Proteins co-purifying with FLAG-tagged wild-type GABARAPL1 from human HEK293T cells

GABARAPL1 belongs to the ATG8 family of ubiquitin-like proteins that decorate autophagosome membranes. It binds cargo receptors and autophagy adaptors through a hydrophobic docking site that recognises short LC3-interacting region (LIR) motifs. FLAG-tagged wild-type GABARAPL1 was transiently expressed in HEK293T cells and pulled down with anti-FLAG beads from digitonin lysates, then eluted with FLAG peptide. The comparison is against anti-FLAG pull-downs from cells without the tagged bait.

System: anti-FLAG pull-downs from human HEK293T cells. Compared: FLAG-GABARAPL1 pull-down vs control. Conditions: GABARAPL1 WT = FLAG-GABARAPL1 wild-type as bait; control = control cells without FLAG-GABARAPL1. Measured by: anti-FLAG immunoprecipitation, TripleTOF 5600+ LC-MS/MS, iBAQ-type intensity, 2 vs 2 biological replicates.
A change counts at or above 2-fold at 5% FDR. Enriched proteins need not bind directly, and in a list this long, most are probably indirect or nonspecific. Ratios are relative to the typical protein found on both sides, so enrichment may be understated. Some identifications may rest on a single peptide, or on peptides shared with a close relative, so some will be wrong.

Of 1177 proteins tested, 105 were enriched.

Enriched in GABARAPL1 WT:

| id | name | fold | replicates agreeing |
| --- | --- | --- | --- |
| RAB3GAP2 | Rab3 GTPase-activating protein non-catalytic subunit | 250× | 2/2 |
| PRKAR1A | cAMP-dependent protein kinase type I-alpha regulatory subunit | 120× | 2/2 |
| NEK9 | kinase family | 98× | 2/2 |
| MFAP1 | Microfibrillar-associated protein 1 | 52× | 2/2 |
| LOC100996747 | ribosomal protein S26 family | 18× | 2/2 |
| PCM1 | Pericentriolar material 1 protein | 16× | 2/2 |
| PRPF38A | Pre-mRNA-splicing factor 38A | 16× | 2/2 |
| IPO5 | Importin-5 | 14× | 2/2 |
| TFCP2 | Alpha-globin transcription factor CP2 | 14× | 2/2 |
| CALU | Calumenin | 11× | 2/2 |
| CTPS1 | CTP synthase 1 | 7.6× | 2/2 |
| RCN2 | Reticulocalbin-2 | 7.1× | 2/2 |

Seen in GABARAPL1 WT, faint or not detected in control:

| id | protein | replicates detected |
| --- | --- | --- |
| GABARAPL1 | Gamma-aminobutyric acid receptor-associated protein-like 1 | 2/2 |
| GABARAP | gamma-aminobutyric acid receptor-associated | 2/2 |
| ATG4B | Cysteine protease ATG4B | 2/2 |
| ATG3 | Ubiquitin-like-conjugating enzyme ATG3 | 2/2 |
| TEX264 | Testis-expressed protein 264 | 2/2 |
| NSMAF | Protein FAN | 2/2 |
| TSR2 | Pre-rRNA-processing protein TSR2 homolog | 2/2 |
| YIPF3 | Protein YIPF3 | 2/2 |
| KBTBD6 | kelch repeat and BTB domain-containing protein | 2/2 |
| BSDC1 | BSD domain-containing protein 1 | 2/2 |
| RPS26 |  | 2/2 |
| PI4K2A | Phosphatidylinositol 4-kinase type 2-alpha | 2/2 |
| NFATC4 | Nuclear factor of activated T-cells, cytoplasmic 4 | 2/2 |
| OSIL | NOT mergeable descriptions | 2/2 |
| TBC1D2B | TBC1 domain family member 2B | 2/2 |
| C17orf75 | Protein Njmu-R1 | 2/2 |
| NIPSNAP2 | Protein NipSnap homolog 2 | 2/2 |
| NCOA7 | Nuclear receptor coactivator 7 | 2/2 |
| CSNK1E | Casein kinase I isoform epsilon | 2/2 |
| CEP131 | Centrosomal protein of 131 kDa | 2/2 |
| ATG4C | Cysteine protease ATG4C | 2/2 |
| NEDD4 | E3 ubiquitin-protein ligase NEDD4 | 2/2 |
| FLJ20166 | TBC1 domain family member 2B#isoform X1 family | 2/2 |
| KBTBD6 | Kelch repeat and BTB domain-containing protein 6 | 2/2 |
| ATG12 | Ubiquitin-like protein ATG12 | 2/2 |
| RPS26 | Small ribosomal subunit protein eS26 | 2/2 |
| SEC62 | Translocation protein SEC62 | 2/2 |
| PAIP2 | Polyadenylate-binding protein-interacting protein 2 | 2/2 |
| NEDD4 | E3 ubiquitin-protein ligase | 2/2 |
| BABAM2 | BRISC and BRCA1-A complex member 2 | 2/2 |
| UMAD1 | UBAP1-MVB12-associated (UMA)-domain containing protein 1 | 2/2 |
| CCDC138 | Coiled-coil domain-containing protein 138 | 2/2 |
| CC2D1B | Coiled-coil and C2 domain-containing protein 1B | 2/2 |
| SLC25A4 | ADP/ATP translocase 1 | 2/2 |
| SIX4 | Homeobox protein SIX4 | 2/2 |
| EEF2K | eukaryotic elongation factor 2 family | 2/2 |
| VPS37C | Vacuolar protein sorting-associated protein 37C | 2/2 |
| HPS3 | BLOC-2 complex member HPS3 | 2/2 |
| RETREG2 | Reticulophagy regulator 2 | 2/2 |
| FKBP8 | Peptidyl-prolyl cis-trans isomerase FKBP8 | 2/2 |
| NDUFA10 | NADH dehydrogenase [ubiquinone] 1 alpha subcomplex subunit 10, mitochondrial | 2/2 |
| SCD | Stearoyl-CoA desaturase | 2/2 |
| RABGAP1 | Rab GTPase-activating protein 1 | 2/2 |
| OSBPL6 | Oxysterol-binding protein-related protein 6 | 2/2 |
| AGAP2 | Arf-GAP with GTPase, ANK repeat and PH domain-containing protein 2 | 2/2 |
| ATG4A | Cysteine protease ATG4A | 2/2 |
| FAM91A1 | Protein FAM91A1 | 2/2 |
| ATG7 | Ubiquitin-like modifier-activating enzyme ATG7 | 2/2 |
| MIB1 | E3 ubiquitin-protein ligase MIB1 | 2/2 |
| ATG16L1 | Autophagy-related protein 16-1 | 2/2 |
| CCPG1 | cell cycle progression protein family | 2/2 |
| HPS6 | BLOC-2 complex member HPS6 | 2/2 |
| KIF7 | Kinesin-like protein KIF7 | 2/2 |
| SNAPIN | SNARE-associated protein Snapin | 2/2 |
| RPL26 |  | 2/2 |
| TP53BP1 | TP53-binding protein 1 | 2/2 |
| ATAD3A | ATPase family AAA domain-containing protein | 2/2 |
| RAB6A | ras-related protein | 2/2 |
| HSD17B12 | Very-long-chain 3-oxoacyl-CoA reductase | 2/2 |
| LOC100506087 | rab GTPase activating protein family | 2/2 |
| KBTBD7 | Kelch repeat and BTB domain-containing protein 7 | 2/2 |
| RIPOR1 | Rho family-interacting cell polarization regulator 1 | 2/2 |
| TECPR2 | Tectonin beta-propeller repeat-containing protein 2 | 2/2 |
| ATG13 | Autophagy-related protein 13 | 2/2 |
| PFKFB1 | 6-phosphofructo-2-kinase\/fructose-2,6-bisphosphatase | 2/2 |
| CORO7 |  | 2/2 |
| FLJ27099 | NOT mergeable descriptions | 2/2 |
| BABAM1 | BRISC and BRCA1-A complex member 1 | 2/2 |
| MED4 | Mediator of RNA polymerase II transcription subunit 4 | 2/2 |
| WDR45 | WD repeat domain phosphoinositide-interacting protein 4 | 2/2 |
| AZI2 | 5-azacytidine-induced protein 2 | 2/2 |
| AVL9 | Late secretory pathway protein AVL9 homolog | 2/2 |
| PPP3CA | Protein phosphatase 3 catalytic subunit alpha | 2/2 |
| EMC7 | Endoplasmic reticulum membrane protein complex subunit 7 | 2/2 |
| ACTR1A |  | 2/2 |
| FUNDC1 | FUN14 domain-containing protein 1 | 2/2 |
| RABL3 | Rab-like protein 3 | 2/2 |
| GOPC | Golgi-associated PDZ and coiled-coil motif-containing protein | 2/2 |
| FUNDC2 | FUN14 domain-containing protein 2 | 2/2 |
| CLCC1 | Chloride channel CLIC-like protein 1 | 2/2 |
| PFKM | ATP-dependent 6-phosphofructokinase, muscle type | 2/2 |
| HMOX1 | Heme oxygenase 1 | 2/2 |
| DDHD2 | Triacylglycerol hydrolase DDHD2 | 2/2 |
| IDH3B | Isocitrate dehydrogenase [NAD] subunit beta, mitochondrial | 2/2 |
| CALCOCO2 | Calcium-binding and coiled-coil domain-containing protein 2 | 2/2 |
| BCL2L13 | Bcl-2-like protein 13 | 2/2 |
| ENAH | NOT mergeable descriptions | 2/2 |
| STK25 | serine\/threonine-protein kinase | 2/2 |
| EDEM3 | ER degradation-enhancing alpha-mannosidase-like protein 3 | 2/2 |
| ATAD3A | ATPase family AAA domain-containing protein 3A | 2/2 |
| NFS1 | Cysteine desulfurase | 2/2 |
| FAM47E-STBD1 | NOT mergeable descriptions | 2/2 |
| RB1CC1 | RB1-inducible coiled-coil protein 1 | 2/2 |

The enriched proteins include known LIR-containing partners of ATG8 proteins, such as TEX264, PCM1 and the kinase NEK9, along with the ATG8-processing protease ATG4B and the conjugating enzyme ATG3. Some signal for GABARAP may come from peptides it shares with the bait.